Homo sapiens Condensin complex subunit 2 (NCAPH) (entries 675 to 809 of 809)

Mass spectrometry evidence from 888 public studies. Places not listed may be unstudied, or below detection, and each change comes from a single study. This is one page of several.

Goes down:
- human MM.1S multiple myeloma cells; E14 (1 µM, 18 h) vs DMSO: 1.6× (n=4)
- human MOLM-14 acute myeloid leukemia cells; 100 nM crenolanib vs DMSO control: 1.6× (n=3)
- human MOLM-14 acute myeloid leukemia cells; crenolanib plus HPI-1 combination vs DMSO control: 1.6× (n=3)
- extracellular vesicles secreted by human MOLM-14 acute myeloid leukemia cells; 100 nM crenolanib vs DMSO control: 1.7× (n=3)
- extracellular vesicles secreted by human MOLM-14 acute myeloid leukemia cells; 10 nM crenolanib plus 50 nM HPI-1 vs DMSO control: 1.6× (n=3)
- primary human myotubes differentiated in culture from skeletal muscle myoblasts in serum-free medium; day 10 vs day 1 of differentiation, without IGF1: quantified only in -IGF1 day 1 (n=4)
- primary human myotubes differentiated in culture from skeletal muscle myoblasts in serum-free medium; day 10 vs day 1 of differentiation, with IGF1: quantified only in +IGF1 day 1 (n=4)
- human NB1 neuroblastoma cells; ALKAL2 with lorlatinib vs ALKAL2 alone, 24 h: 1.4× (n=2)
- human OMM2.5 uveal melanoma cells expressing Cas9 with a doxycycline-inducible CDS2 sgRNA; doxycycline-induced CDS2 knockout vs DMSO vehicle: 2× (n=3)
- human high-grade serous ovarian cancer cells; BCL2 inhibitor (72 h) vs DMSO: 1.8× (n=3)
- human high-grade serous ovarian cancer cells; MEK inhibitor (72 h) vs DMSO: 1.9× (n=3)
- human PANC-1 pancreatic cancer cells; RMC-7977 (168 h) vs DMSO: 2× (n=3)
- human pancreatic ductal adenocarcinoma cells; sotorasib (5 days) vs DMSO: 1.6× (n=3)
- pancreatic cells differentiated in vitro from human embryonic stem cell line HUES8; day 59 duct-like organoids vs day 13 pancreatic progenitors: 1.9× (n=3)
- human PaTu-8902 pancreatic cancer cells; 5 uM brequinar (24 h) vs DMSO: 1.5× (n=3)
- human PaTu-8902 pancreatic cancer cells; 500 nM brequinar (7 days) vs DMSO: 2× (n=3)
- human PaTu-8902 pancreatic cancer cells; 5 uM brequinar (7 days) vs DMSO: 2.2× (n=3)
- human PC-3 prostate cancer cells; β-boswellic acid (50 µM, 48 h) vs untreated: 1.5× (n=3)
- human POE Ewing sarcoma cells with doxycycline-inducible EWSR1-FLI1 shRNA; doxycycline-induced EWSR1-FLI1 knockdown vs untreated: 1.5× (n=3)
- human ReNcell neural stem cells differentiated into neurons; day 3 vs day 0 of neuronal induction, 2D culture: 3× (n=2)
- human ReNcell neural stem cells differentiated into neurons; day 8 vs day 0 of neuronal induction, 2D culture: 7.2× (n=2)
- human ReNcell neural stem cells differentiated into neurons; day 18 vs day 0 of neuronal induction, 2D culture: 4.5× (n=2)
- human ReNcell neural stem cells differentiated into neurons; day 3 vs day 0 of neuronal induction, 3D culture: 2× (n=2); this study has 2 more such comparisons
- human RPE1 cells arrested in G1 with palbociclib; palbociclib 6 days vs 2 days: 1.7× (n=3)
- human SH-SY5Y neuroblastoma cells; retinoic acid (7 days) vs vehicle: 2× (n=3)
- human SH-SY5Y neuroblastoma cells; differentiated vs undifferentiated, wild type: 2× (n=3)
- human SH-SY5Y neuroblastoma cells; FT671 vs DMSO, undifferentiated: 1.8× (n=3)
- human SH-SY5Y neuroblastoma cells; retinoic acid in 10% FBS for 6 days vs undifferentiated: 2.3× (n=3)
- human SH-SY5Y neuroblastoma cells; retinoic acid then retinoic acid plus TPA in 10% FBS for 6 days vs undifferentiated: 2.5× (n=3)
- human SH-SY5Y neuroblastoma cells; retinoic acid in 3% FBS for 6 days vs undifferentiated: 1.7× (n=3)
- human SH-SY5Y neuroblastoma cells; retinoic acid then retinoic acid plus TPA in 3% FBS for 6 days vs undifferentiated: 1.9× (n=3)
- human SH-SY5Y neuroblastoma cells; differentiation for 10 days vs undifferentiated, wild type: 12× (n=3)
- patient-derived SU-DIPGXIII diffuse midline glioma cells; FB23-2 (8 µM, 24 h) vs DMSO: 4.9× (n=3)
- human SW1222 colorectal cancer cells; hypoxia vs normoxia, both at pH 7.4: 1.5× (n=3)
- human SW1222 colorectal cancer cells; hypoxia vs normoxia, both at pH 6.4: 1.7× (n=3)
- in vitro stimulated primary human T cells; chronic vs acute stimulation at day 8: 1.6× (n=3)
- intact dorsal forebrain-enriched telencephalic organoids grown from human H9 embryonic stem cells; day 60 vs day 40: 1.3× (n=3)
- human THP-1 cells; Semliki Forest virus infection vs mock: 1.6× (n=4)
- human U1 promonocytic cells latently infected with HIV-1; DON plus prostratin vs untreated: 1.3× (n=3)
- human UM-Chor1 chordoma cells expressing Cas9; TBXT-inhibiting DARPin D4 vs control DARPin E3_5, both with non-targeting sgRNA: 1.7× (n=3)
- human UM-Chor1 chordoma cells expressing Cas9; TBXT-inhibiting DARPin D4 vs control DARPin E3_5, both with IGFBP3 knockout: 2.1× (n=3)
- human WI-38 fibroblast cells; aging vs control: 7.8×

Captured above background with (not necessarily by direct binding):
- streptavidin pull-downs of biotinylated proteins from human Flp-In T-REx 293 cells expressing FLAG-TurboID constructs; FLAG-TurboID-UPF1 vs FLAG-TurboID alone, in SMG7 knockout cells: quantified only in UPF1 SMG7 KO (n=3)
- tagged-bait pull-downs from human Flp-In T-REx 293 cells; ADAR1 p150 EAA mutant bait vs GFP control bait, no interferon: 3.5× (n=3)
- anti-HA immunoprecipitates from human HEK293 Flp-In T-REx FAM136A knockout cells grown on glucose; HA-CCDC127 pull-down vs mock, both in FAM136A knockout cells: quantified only in HA-CCDC127 (n=4)
- human HEK293T cells, nucleus proximity-labeling samples; BmTyr with Cu labeling vs untransfected: quantified only in BmTyr Cu (n=3)
- human 293T cells expressing APEX2 alone or APEX2-tagged ER exit site components; APEX2-SEC12 vs APEX2 alone, in TECPR2 mutant cells: 3.1× (n=4)
- human 293T cells expressing APEX2 alone or APEX2-tagged ER exit site components; APEX2-SEC13 vs APEX2 alone, in TECPR2 mutant cells: 3.2× (n=4)
- human 293T cells expressing APEX2 alone or APEX2-tagged ER exit site components; APEX2-SEC16A vs APEX2 alone, in TECPR2 mutant cells: 5.1× (n=4)
- human 293T cells expressing APEX2 alone or APEX2-tagged ER exit site components; APEX2-SEC23A vs APEX2 alone, in TECPR2 mutant cells: 2.4× (n=4); this study has 3 more such comparisons
- streptavidin pull-downs of biotinylated proteins from human HEK293T cells; APEX2-HspB2 with equimolar HspB3 vs APEX2-NLS control: 4.5× (n=2)
- anti-Flag pull-downs from human HEK293T cells; Flag-p62 pull-down vs empty vector pull-down: 5.2× (n=3)
- streptavidin pull-downs of biotinylated proteins from human RPE1 cells stably expressing mCherry-p62; miniTurbo-mCherry-p62 proximity labelling vs mCherry-p62 without miniTurbo: 2.4× (n=4)
- streptavidin pull-downs from human SH-SY5Y cells stably expressing myc-APEX2-CCNF; APEX2-CCNF biotinylation with biotin-phenol vs without biotin-phenol: 3.3× (n=3)
- anti-GFP pull-downs from human U2OS cells; GFP-FAM134B pull-down vs GFP alone: quantified only in FAM134B DMSO (n=3)
- immunoprecipitates from human U2OS cells; MCL1 pull-down vs control IgG, in control siRNA cells: quantified only in MCL1 IP, control siRNA (n=3)
- immunoprecipitates from human U2OS cells; MCL1 pull-down vs control IgG, in HUWE1 siRNA cells: quantified only in MCL1 IP, HUWE1 knockdown (n=3)

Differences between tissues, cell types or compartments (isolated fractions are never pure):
- Homo sapiens; primary adipocytes vs stromal vascular fraction: 2.8× lower (n=7)
- Homo sapiens; cancer-associated fibroblasts vs cancer cell lines: 1.7× lower (n=3)
- Homo sapiens cultured cells; nucleus vs cytoplasm in mock-infected cells: 4× lower (n=4)
- Homo sapiens; fibroblasts vs iPSCs: 1.5× lower (n=3)
- Homo sapiens; foreskin fibroblasts vs H9 embryonic stem cells: 1.3× lower (n=3)
- Homo sapiens; foreskin fibroblasts vs HS980 embryonic stem cells: 1.5× lower (n=3)
- Homo sapiens foreskin fibroblasts; nuclear vs cytoplasmic fraction, mock-infected: 1.6× higher (n=3)
- Homo sapiens; immortalized HCMEC/D3 cells vs primary HBMVEC: 2.3× higher (n=3)
- human HEK293T cells expressing cleavable epitope-tagged REEP5; microsomes vs cell lysate: 1.5× lower (n=3)
- human HEK293T cells expressing cleavable epitope-tagged SEC61b; microsomes vs cell lysate: 1.3× lower (n=3)
- Homo sapiens; HepG2 cells vs PH5CH hepatocytes: 4.6× lower (n=3)
- Homo sapiens; HLE cells vs PH5CH hepatocytes: 1.5× lower (n=3)
- Homo sapiens; Huh-7 Lunet hepatoma cells vs HEK293 cells: 1.7× lower (n=4)
- Homo sapiens; HUVECs vs iPSCs: 7.9× lower (n=3)
- Homo sapiens; MCF-7 vs HEK293 cells: 2.4× lower (n=3)
- extracellular vesicles from human MDA-MB-231 breast cancer cells; MoVes vs small EVs: 2.8× lower (n=3)
- human neural stem cells; nucleus vs whole cell input: 1.7× lower (n=4)
- human neural stem cells; nucleus vs cytosol: 2× lower (n=4)
- Homo sapiens; hSYN1::dTomato+ neurons vs SOX2::EGFP+ progenitors at day 40: 2.5× lower (n=3)
- Homo sapiens; hSYN1::dTomato+ neurons vs SOX2::EGFP+ progenitors at day 60: 2.4× lower (n=3)
- Homo sapiens; hSYN1::dTomato+ neurons vs SOX2::EGFP+ progenitors at day 90: 2.6× lower (n=3)
- Homo sapiens; hSYN1::dTomato+ neurons vs SOX2::EGFP+ progenitors at day 120: 3.1× lower (n=3)

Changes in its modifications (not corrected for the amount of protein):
- S15 phosphorylation (Q15003): human A549 cells; HBSS starvation (1 h) vs fed DMEM: 2× lower (n=6)
- S15 phosphorylation (Q15003): human BL-2 Burkitt lymphoma cells; 30 min anti-IgM stimulation vs unstimulated, both with DMSO solvent: 1.4× lower (n=2)
- S15 phosphorylation (Q15003): human U251 glioblastoma cells; 10 µM ALGERNON (72 h) vs untreated: 2.2× higher (n=4)
- S201 phosphorylation (Q15003): human pancreatic ductal adenocarcinoma cells; copanlisib plus subasumstat (24 h) vs vehicle control (24 h): 1.5× lower (n=3)
- S28 phosphorylation (Q15003): human NCI-H358 lung cancer cells; MRTX1257 (24 h) vs DMSO: 1.7× lower (n=4)
- S28 phosphorylation (Q15003): human NCI-H358 lung cancer cells; MRTX1257 (72 h) vs DMSO: 2.1× lower (n=4)
- S28 phosphorylation (Q15003): human MIA PaCa-2 pancreatic cancer cells; MRTX1257 (24 h) vs DMSO: 1.8× lower (n=4)
- S28 phosphorylation (Q15003): human pancreatic ductal adenocarcinoma cells; copanlisib plus subasumstat (24 h) vs vehicle control (24 h): 2.1× lower (n=3)
- S408 phosphorylation (Q15003): human retinal pigment epithelial cells; okadaic acid vs untreated: 1.9× higher (n=3)
- S432 phosphorylation (Q15003): human A549 cells; HBSS starvation (1 h) vs fed DMEM: 2.1× lower (n=6)
- S432 phosphorylation (Q15003): human BL-2 Burkitt lymphoma cells; 30 min anti-IgM stimulation vs unstimulated, both with DMSO solvent: 2.7× lower (n=2)
- S432 phosphorylation (Q15003): human MIA PaCa-2 pancreatic cancer cells; MRTX1257 (24 h) vs DMSO: 1.9× lower (n=4)
- S432 phosphorylation (Q15003): human pancreatic ductal adenocarcinoma cells; copanlisib plus subasumstat (24 h) vs vehicle control (24 h): 1.9× lower (n=3)
- S432 phosphorylation (Q15003): human SW837 colorectal cancer cells; MRTX1257 (72 h) vs DMSO: 1.6× lower (n=4)
- S432 phosphorylation (Q15003): human U251 glioblastoma cells; 10 µM ALGERNON (72 h) vs untreated: 1.8× higher (n=4)
- S457 phosphorylation (Q15003): human BL-2 Burkitt lymphoma cells; 30 min anti-IgM stimulation vs unstimulated, both with DMSO solvent: 1.6× higher (n=2)
- S457 phosphorylation (Q15003): human PANC-1 pancreatic carcinoma cells; vvDD-IL2 vaccinia virus infection vs mock: 1.6× higher (n=4)
- S70 phosphorylation (Q15003): human HaCaT cells; 10% serum (10 min) vs untreated: 2.6× higher (n=4)
- S70 phosphorylation (Q15003): human hepatocellular carcinoma cells, phosphopeptide-enriched; glucagon vs vehicle: 9.4× higher (n=4)
- S70 phosphorylation (Q15003): human MIA PaCa-2 cells; 10% serum (10 min) vs untreated: 2.1× higher (n=4)
- S70 phosphorylation (Q15003): human PANC-1 pancreatic carcinoma cells; vvDD-IL2 vaccinia virus infection vs mock: 1.5× lower (n=4)
- S70 phosphorylation (Q15003): human RPE-1 retinal pigment epithelial cells; DYRK1A(WT)-SFB overexpression vs parental: 4.1× lower (n=4)
- S70 phosphorylation (Q15003): human RPE-1 retinal pigment epithelial cells; kinase-dead DYRK1A(K188R)-SFB vs wild-type DYRK1A-SFB overexpression: 3.4× higher (n=4)
- S78 phosphorylation (Q15003): human retinal pigment epithelial cells; USP7 inhibitor (4 h) vs untreated: 1.5× higher (n=2)
- S78 phosphorylation (Q15003): human retinal pigment epithelial cells; okadaic acid vs untreated: 1.6× higher (n=3)
- S81 phosphorylation (Q15003): human BL-2 Burkitt lymphoma cells; 30 min anti-IgM stimulation vs unstimulated, both with DMSO solvent: 2.3× lower (n=2)
- S81 phosphorylation (Q15003): human MIA PaCa-2 pancreatic cancer cells; MRTX1257 (24 h) vs DMSO: 2× lower (n=4)
- S81 phosphorylation (Q15003): human OVCAR5 ovarian cancer cells; cisplatin for 24 h vs untreated, V5-CT45 cells: 2.5× lower (n=4)
- S81 phosphorylation (Q15003): human PANC-1 pancreatic carcinoma cells; vvDD-IL2 vaccinia virus infection vs mock: 1.8× lower (n=4)
- S81 phosphorylation (Q15003): human SW-480 colorectal adenocarcinoma cells; LB-100 (4 µM, 12 h) vs untreated: 2× higher (n=4)
- S81 phosphorylation (Q15003): human U251 glioblastoma cells; 10 µM ALGERNON (72 h) vs untreated: 2.4× higher (n=4)
- S87 phosphorylation (Q15003): human BL-2 Burkitt lymphoma cells; 30 min anti-IgM stimulation vs unstimulated, both with DMSO solvent: 2.5× lower (n=2)
- S87 phosphorylation (Q15003): human MIA PaCa-2 pancreatic cancer cells; MRTX1257 (24 h) vs DMSO: 1.6× lower (n=4)
- S87 phosphorylation (Q15003): human OVCAR5 ovarian cancer cells; cisplatin for 24 h vs untreated, V5 control cells: 2.3× lower (n=4)
- S87 phosphorylation (Q15003): human OVCAR5 ovarian cancer cells; cisplatin for 24 h vs untreated, V5-CT45 cells: 2.7× lower (n=4)
- S87 phosphorylation (Q15003): human PANC-1 pancreatic carcinoma cells; vvDD-IL2 vaccinia virus infection vs mock: 1.8× lower (n=4)
- S87 phosphorylation (Q15003): human pancreatic ductal adenocarcinoma cells; copanlisib (24 h) vs vehicle control (24 h): 1.8× lower (n=3)
- S87 phosphorylation (Q15003): human pancreatic ductal adenocarcinoma cells; copanlisib plus subasumstat (24 h) vs vehicle control (24 h): 2× lower (n=3)
- S87 phosphorylation (Q15003): human retinal pigment epithelial cells; USP7 inhibitor (4 h) vs untreated: 1.4× higher (n=2)
- S87 phosphorylation (Q15003): human retinal pigment epithelial cells; okadaic acid vs untreated: 1.4× higher (n=3)
- S87 phosphorylation (Q15003): human pluripotent stem cells differentiating into cerebral organoids; 8 days vs 0 min of differentiation: 1.4× lower (n=4)
- S87 phosphorylation (Q15003): human SU-DHL-4 cells; additional 10% serum (10 min) vs untreated: 38× lower (n=4)
- S87 phosphorylation (Q15003): human SW-480 colorectal adenocarcinoma cells; LB-100 (4 µM, 12 h) vs untreated: 2.4× higher (n=4)
- S87 phosphorylation (Q15003): human U251 glioblastoma cells; 10 µM ALGERNON (72 h) vs untreated: 1.9× higher (n=4)
- S92 phosphorylation (Q15003): human retinal pigment epithelial cells; USP7 inhibitor (2 h) vs untreated: 1.6× higher (n=3)
- S92 phosphorylation (Q15003): human retinal pigment epithelial cells; USP7 inhibitor (4 h) vs untreated: 2.4× higher (n=2)
- S92 phosphorylation (Q15003): human retinal pigment epithelial cells; okadaic acid vs untreated: 2× higher (n=3)
- S96 phosphorylation (Q15003): human BL-2 Burkitt lymphoma cells; 30 min anti-IgM stimulation vs unstimulated, both with DMSO solvent: 2.8× lower (n=2)
- T49 phosphorylation (Q15003): human NCI-H358 lung cancer cells; MRTX1257 (72 h) vs DMSO: 1.6× lower (n=4)
- T49 phosphorylation (Q15003): human MIA PaCa-2 pancreatic cancer cells; MRTX1257 (24 h) vs DMSO: 1.8× lower (n=4)
- T49 phosphorylation (Q15003): human retinal pigment epithelial cells; USP7 inhibitor (2 h) vs untreated: 1.7× higher (n=3)
- T49 phosphorylation (Q15003): human retinal pigment epithelial cells; USP7 inhibitor (4 h) vs untreated: 2.3× higher (n=2)
- T49 phosphorylation (Q15003): human retinal pigment epithelial cells; okadaic acid vs untreated: 2.8× higher (n=3)
- T49 phosphorylation (Q15003): human SW-480 colorectal adenocarcinoma cells; LB-100 (4 µM, 12 h) vs untreated: 2.9× higher (n=4)
- T49 phosphorylation (Q15003): human U251 glioblastoma cells; 10 µM ALGERNON (72 h) vs untreated: 2.6× higher (n=4)
- T49 phosphorylation (Q15003): human U2OS osteosarcoma cells; ionizing irradiation vs untreated, urea lysis: 2.1× lower (n=3)